# Bacteroides thetaiotaomicron pnp – Polyribonucleotide nucleotidyltransferase

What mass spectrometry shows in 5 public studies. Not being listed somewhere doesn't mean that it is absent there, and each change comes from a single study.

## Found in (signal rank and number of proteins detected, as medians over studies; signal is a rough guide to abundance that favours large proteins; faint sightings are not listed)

cultured cells: no. 130 of 1900 (4 studies, 38 to 140)
cultured cells (Bacteroides thetaiotaomicron with Agathobacter rectalis): no. 140 of 2000 (1 study)

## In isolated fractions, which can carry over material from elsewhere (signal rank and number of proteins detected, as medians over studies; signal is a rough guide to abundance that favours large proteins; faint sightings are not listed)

cultured cells, membranes: no. 180 of 3200 (1 study)

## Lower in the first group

Bacteroides thetaiotaomicron VPI-5482 cultures in minimal medium; egg-white protein vs glucose as sole carbon source: 1.8x (n=3)
Bacteroides thetaiotaomicron VPI-5482 cultures in minimal medium; mucin vs glucose as sole carbon source: 1.5x (n=3)
Bacteroides thetaiotaomicron VPI-5482 cultures in minimal medium; egg-white protein vs yeast protein as sole carbon source: 1.5x (n=4)